## I79_012608 (2,4-dienoyl-CoA reductase [(3E)-enoyl-CoA-producing]), Cricetulus griseus [G3HPA0]

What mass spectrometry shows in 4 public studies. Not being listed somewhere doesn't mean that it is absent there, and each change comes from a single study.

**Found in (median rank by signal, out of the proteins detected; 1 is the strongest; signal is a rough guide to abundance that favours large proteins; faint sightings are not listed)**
- V79 cells — #1000 of 2200 (1 study)
- CHO-K1 cells — #2500 of 5000 (2 studies, 2400 to 2600)
- CHO-K1GS cells — #2600 of 4700 (1 study)

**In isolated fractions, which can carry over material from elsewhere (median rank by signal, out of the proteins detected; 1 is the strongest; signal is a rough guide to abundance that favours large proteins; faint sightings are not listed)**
- CHO cells, subcellular fractions pooled — #710 of 4600 (1 study)